Title: Alkylglycerol diet and plasma lipids in female mice with dilated cardiomyopathy

Female mice with a cardiac-specific transgene causing dilated cardiomyopathy ate either standard chow or chow containing 1.5% alkylglycerols for 16 weeks, from 10 weeks of age. Alkylglycerols are ether-linked glycerols that feed directly into ether phospholipid and plasmalogen synthesis, skipping the peroxisomal steps that normally start it. The supplement was tested because plasmalogens are reduced in this cardiomyopathy. Plasma lipids were quantified by targeted LC-MS/MS.

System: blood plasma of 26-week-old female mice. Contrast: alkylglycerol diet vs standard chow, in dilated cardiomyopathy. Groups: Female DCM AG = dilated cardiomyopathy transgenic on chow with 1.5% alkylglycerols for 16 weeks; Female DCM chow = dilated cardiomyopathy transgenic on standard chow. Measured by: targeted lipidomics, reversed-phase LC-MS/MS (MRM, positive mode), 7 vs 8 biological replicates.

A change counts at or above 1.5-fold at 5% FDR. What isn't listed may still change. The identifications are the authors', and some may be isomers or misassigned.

Of 510 compounds tested, 74 were higher and 165 lower in “Female DCM AG” than in “Female DCM chow”.

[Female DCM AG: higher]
name	fold_change	consistent_replicates	q
PC O-18:0/22:6	21×	7/7	1e-11
PE O-16:0/18:2	18×	7/7	5e-11
PC P-18:0/22:5	18×	7/7	5e-11
PC O-18:0/18:2	17×	7/7	3e-11
PE O-18:1/18:2	16×	7/7	4e-10
LPC O-18:0	16×	7/7	2e-12
TG O-54:4	14×	7/7	6e-10
TG O-54:3	14×	7/7	7e-09
TG O-52:2	14×	7/7	1e-08
PC O-34:2	13×	7/7	5e-11
PE O-16:0/20:4	12×	7/7	2e-10
TG O-50:2	12×	7/7	5e-09
PC O-16:0/20:3	11×	7/7	3e-11
PE O-18:1/22:6	11×	7/7	1e-09
TG O-50:1	10×	7/7	2e-08
PC O-18:1/18:2	9.4×	7/7	2e-10
PE O-16:0/20:3	8.8×	7/7	1e-09
PC O-18:0/18:1	8.7×	7/7	2e-10
PC O-18:0/20:4	8.4×	7/7	3e-10
PE O-34:1	7.5×	7/7	1e-09
PC O-18:1/18:1	7.4×	7/7	3e-10
PE O-16:0/22:6	7.2×	7/7	1e-08
TG O-54:2	6.7×	7/7	1e-05
PE O-36:5	6.5×	7/7	4e-07
PE O-38:5	6.1×	7/7	1e-09
LPC O-16:0	6.1×	7/7	3e-11
PC O-16:0/22:6	6×	7/7	4e-09
CE 18:2;O	5.4×	7/7	0.0002
PC O-16:0/16:0	5×	7/7	5e-09
PC O-42:7	4.9×	7/7	1e-06
PC O-36:5	4.9×	7/7	2e-08
TG O-52:1	4.6×	7/7	4e-05
PC O-40:5	4.4×	7/7	6e-08
PC P-18:0/22:6	4.4×	7/7	1e-05
PC O-32:1	4×	7/7	3e-08
PE O-18:0/20:4	3.8×	7/7	1e-08
PC P-18:1/18:1	3.7×	7/7	1e-07
PC O-16:0/20:4	3.7×	7/7	3e-07
PC O-34:1	3.7×	7/7	8e-08
LPC P-18:1	3.6×	7/7	9e-06
PC P-18:0/18:2	3.5×	7/7	3e-06
PC P-18:1/22:6	3.4×	7/7	8e-05
LPC O-18:1	3.3×	7/7	1e-07
PC P-38:5	3.3×	7/7	3e-06
PC O-40:7	3.3×	7/7	3e-06
PC P-36:3	3.3×	7/7	2e-06
PE O-18:0/22:6	3.1×	7/7	1e-05
PE P-18:1/22:6	3×	7/7	0.0001
PC O-32:2	3×	7/7	1e-06
PE O-16:0/22:4	2.9×	7/7	8e-06
PC O-16:0/18:0	2.7×	7/7	2e-06
PC P-42:5	2.7×	7/7	4e-05
PC O-42:6	2.6×	7/7	3e-05
SM 37:1;O2	2.5×	7/7	9e-05
PE P-16:0/18:2	2.4×	7/7	0.0005
PE P-18:0/22:6	2.4×	7/7	0.003
PC P-16:0/22:6	2.4×	7/7	0.002
PE P-16:0/18:3	2.3×	7/7	0.005
LPC O-20:0	2.3×	7/7	1e-06
PC P-18:0/20:4	2.2×	7/7	0.0002
PE P-16:0/20:3	2.2×	6/7	0.006
PE P-16:0/22:6	2.2×	7/7	0.003
PC O-38:5	1.9×	7/7	0.002
PE P-18:0/18:2	1.9×	6/7	0.002
LPC O-22:1	1.9×	7/7	0.0001
PE P-18:1/18:2	1.9×	6/7	0.02
TG O-52:0	1.8×	6/7	0.04
LPE P-18:1	1.8×	7/7	0.01
PC O-34:4	1.7×	7/7	0.001
LPE P-16:0	1.7×	7/7	0.002
LPC P-18:0	1.7×	7/7	0.002
SM 41:0;O2	1.6×	7/7	0.003
LPC P-16:0	1.6×	7/7	0.001
PC O-42:5	1.6×	7/7	0.03

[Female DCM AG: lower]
molecule	fold_change	consistent_replicates	q
PE P-20:0/18:1	6.2×	7/7	8e-06
DE 20:5	4.5×	7/7	0.006
PE P-20:0/20:4	3.6×	7/7	2e-06
Cer 17:1;O2/24:1	3.3×	7/7	5e-05
PE P-20:0/18:2	3.2×	7/7	6e-05
TG 56:9	3.1×	7/7	0.001
PE P-20:1/20:4	3×	7/7	1e-05
PC 33:0	2.8×	7/7	2e-06
PC O-42:8	2.8×	7/7	0.0001
TG 50:4	2.6×	6/7	0.004
GM3 18:1;O2/24:1	2.6×	6/7	0.04
PC 42:2	2.6×	7/7	2e-05
SM 42:4	2.6×	7/7	0.0002
PC 18:2_20:5	2.6×	7/7	0.0007
PG 36:2	2.6×	7/7	0.004
PI 17:0_18:2	2.5×	7/7	0.0009
PC 44:5	2.5×	7/7	2e-05
PC 17:0_20:4	2.4×	7/7	5e-06
PC 44:4	2.4×	7/7	2e-05
PC 18:0_20:4	2.4×	7/7	4e-05
PC 16:0_18:0	2.4×	7/7	1e-05
PE 16:0_18:3	2.4×	7/7	0.003
PC 42:5	2.4×	7/7	0.0002
SM 42:3	2.3×	7/7	0.0008
PC 33:2	2.3×	7/7	1e-05
PC 15:0_20:4	2.3×	7/7	8e-05
PC 18:0_22:5	2.3×	7/7	6e-05
PE 18:0_18:1	2.3×	7/7	0.0002
PE 16:1_20:4	2.3×	7/7	0.001
TG 58:9	2.3×	7/7	0.002
SM 44:3;O2	2.2×	7/7	0.001
PI 18:1_18:2	2.2×	7/7	0.0001
PI 16:0_16:1	2.2×	7/7	0.01
PC 18:0_18:2	2.2×	7/7	8e-05
PC 38:6	2.2×	7/7	5e-05
PE P-18:1/22:4	2.2×	7/7	0.003
TG 58:10	2.2×	7/7	0.002
PC 42:4	2.2×	7/7	7e-05
PC 17:0_18:2	2.2×	7/7	3e-05
PE 18:1_18:2	2.2×	7/7	0.0004
Cer 18:2;O2/24:1	2.2×	7/7	0.002
PC 16:0_18:3	2.2×	7/7	1e-05
SM 18:1;O2/24:1	2.2×	7/7	0.003
PE P-20:0/22:6	2.2×	7/7	0.009
PC 40:8	2.2×	7/7	0.0008
PE 17:0_18:2	2.2×	7/7	0.0003
CE 18:3	2.1×	7/7	2e-05
PC 42:3	2.1×	7/7	4e-05
PE P-18:0/22:4	2.1×	7/7	0.0002
Cer 17:1;O2/23:0	2.1×	7/7	0.009
PC 18:2_18:2	2.1×	7/7	0.0004
PI 17:0_20:4	2×	7/7	0.0001
TG 48:3	2×	6/7	0.01
PC 18:1_18:2	2×	7/7	0.0004
PC 18:0_22:4	2×	7/7	0.002
Hex2Cer 18:1;O2/24:1	2×	7/7	0.007
PC 42:10	2×	7/7	0.001
SM 16:1;O2/24:1	2×	7/7	0.01
TG 52:5	2×	7/7	0.002
SM 40:3;O2	2×	7/7	0.004
SM 18:2;O2/24:0	2×	7/7	0.004
PC 15-MHDA_20:4	2×	7/7	0.001
FA 18:2	2×	7/7	0.01
PC 16:0_20:5	2×	7/7	0.0009
PC 38:5	2×	7/7	0.0007
CE 20:5	1.9×	7/7	0.01
CE 18:2	1.9×	6/7	0.01
HexCer 18:1;O2/24:1	1.9×	7/7	0.0009
PA 40:6	1.9×	6/7	0.02
PC O-46:8	1.9×	7/7	0.003
SM 17:1;O2/14:0	1.9×	7/7	0.001
SM 18:2;O2/14:0	1.9×	6/7	0.008
PC 18:0_22:6	1.9×	7/7	0.003
PC 18:0_18:1	1.9×	7/7	0.0008
PE 18:0_18:2	1.9×	7/7	0.0006
FA 18:3	1.9×	7/7	0.003
PC 31:0	1.9×	7/7	0.0005
PE 20:0_20:4	1.9×	6/7	0.01
PG 36:1	1.9×	7/7	0.003
TG 56:8	1.9×	6/7	0.02
PC 42:8	1.9×	7/7	0.0002
PG 34:1	1.9×	7/7	0.003
TG 48:2	1.9×	6/7	0.03
PE P-17:0/22:6	1.9×	7/7	0.01
PE 16:0_18:2	1.9×	7/7	0.002
SM 17:1;O2/24:1	1.9×	7/7	0.003
PE 16:0_18:1	1.9×	7/7	0.002
PC 44:12	1.9×	7/7	0.003
Cer 18:1;O/24:1	1.8×	6/7	0.04
PE 18:0_20:4	1.8×	7/7	0.002
PC 42:6	1.8×	7/7	0.001
PC 14:0_16:0	1.8×	7/7	0.0002
PA 36:2	1.8×	7/7	0.003
PC 17:1_18:2	1.8×	7/7	0.001
TG 54:7	1.8×	6/7	0.008
LPC 24:0	1.8×	7/7	0.002
PI 36:2	1.8×	7/7	0.002
PA 36:3	1.8×	7/7	0.02
PC 20:0_20:4	1.8×	7/7	5e-05
PE 17:0_22:6	1.8×	7/7	0.02
PC 18:0_22:5 or PC 20:1_20:4	1.8×	7/7	0.01
SM 17:1;O2/16:0	1.8×	7/7	0.002
Cer 18:1;O2/24:1	1.8×	7/7	0.0002
PE 38:5	1.8×	7/7	0.003
PI 16:0_20:4	1.8×	7/7	0.002
LPC 18:3	1.8×	6/7	0.003
PC 39:5	1.8×	7/7	0.001
PA 34:1	1.7×	7/7	0.01
TG 58:8	1.7×	7/7	0.01
SM 18:2;O2/22:0	1.7×	6/7	0.04
PC 31:1	1.7×	7/7	0.005
PC 14:0_20:4	1.7×	7/7	0.002
LPC 19:0	1.7×	7/7	0.001
PE 16:0_20:3	1.7×	7/7	0.009
PC 40:7	1.7×	7/7	0.009
PE 17:0_20:4	1.7×	7/7	0.007
SM 18:2;O2/18:1	1.7×	7/7	0.006
PI 38:5	1.7×	7/7	0.003
PC 42:9	1.7×	7/7	0.02
SM 18:1;O2/14:0 or SM 16:1;O2/16:0	1.7×	7/7	0.005
PC P-15:0/20:4	1.7×	7/7	0.004
LPC 18:0	1.7×	7/7	0.002
PE 16:0_20:5	1.7×	7/7	0.008
PC 14:0_22:6	1.7×	7/7	0.001
PC 38:2	1.7×	7/7	0.003
PC 17:0_18:1	1.7×	7/7	0.0004
LPC 17:0	1.7×	7/7	0.001
PE 18:1_18:1	1.7×	7/7	0.008
PI 16:0_16:0	1.7×	6/7	0.05
SM 44:2;O2	1.7×	6/7	0.02
TG 48:1	1.7×	7/7	0.03
SM 18:2;O2/16:0	1.6×	7/7	0.03
SM 36:2;O2	1.6×	7/7	0.03
PC 17:0_22:6	1.6×	7/7	0.001
LPC 20:5	1.6×	7/7	0.04
PC 16:0_16:0	1.6×	7/7	0.001
PC P-16:0/14:0	1.6×	7/7	0.006
DE 18:2	1.6×	7/7	0.0008
PE 18:1_22:6	1.6×	7/7	0.004
TG 52:4	1.6×	6/7	0.03
TG 54:5	1.6×	7/7	0.01
PC P-20:0/20:4	1.6×	7/7	0.01
PC 15-MHDA_18:2	1.6×	7/7	0.005
PC 32:2	1.6×	7/7	0.002
PI 18:0_18:1	1.6×	7/7	0.006
PI 18:0_20:4	1.6×	7/7	0.009
PC 15:0_20:3	1.6×	7/7	0.0007
PE 18:0_22:6	1.6×	7/7	0.006
PC 15:0_22:6	1.6×	7/7	0.006
Cer 17:1;O2/24:0	1.6×	7/7	0.02
LPE 18:1	1.6×	6/7	0.02
SM 18:2;O2/17:0	1.6×	7/7	0.009
TG 54:6	1.6×	7/7	0.007
PE P-18:0/18:1	1.5×	7/7	0.01
SM 18:1;O2/16:0	1.5×	7/7	0.05
LPE 18:2	1.5×	6/7	0.03
LPC 22:1	1.5×	7/7	0.003
PC 33:1	1.5×	7/7	0.003
PC 15-MHDA_18:1	1.5×	7/7	0.004
PC 18:1_22:6	1.5×	7/7	0.02
PC 16:1_20:4	1.5×	7/7	0.02
Cer 18:2;O2/24:0	1.5×	7/7	0.03
LPE 18:0	1.5×	7/7	0.006
PC 42:7	1.5×	7/7	0.04
DE 20:4	1.5×	7/7	0.01

Nearly all increases are ether lipids with O-16:0, O-18:0 or O-18:1 chains, the chain lengths of common dietary alkylglycerols. They span ether PC, PE, lyso-PC and alkyl-diacylglycerols (TG O-). Several plasmalogens with 20:0 or 20:1 ether chains, such as PE P-20:0/18:1 and PE P-20:1/20:4, go down instead.